## Cd33 (Myeloid cell surface antigen CD33), Mus musculus

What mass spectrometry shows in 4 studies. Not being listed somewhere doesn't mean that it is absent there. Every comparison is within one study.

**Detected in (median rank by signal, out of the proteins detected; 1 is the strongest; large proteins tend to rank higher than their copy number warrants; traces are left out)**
  lung neutrophils [rank 2400 of 4200 (1 study)]
  mast cells [rank 4400 of 6600 (1 study)]

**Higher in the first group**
  cytoplasmic fraction of bone marrow cells from INR leukemic mice co-cultured with bone marrow endothelial cells; Compound 27 Elovl1 inhibitor (5 days) vs vehicle: 2.9x (n=3)
  neutrophils differentiated from mouse Hoxb8 cells for 4 days vs mouse Hoxb8 cell-derived progenitors, before differentiation; day 4 neutrophils vs day 0 progenitors, control cells: 2.4x (n=3)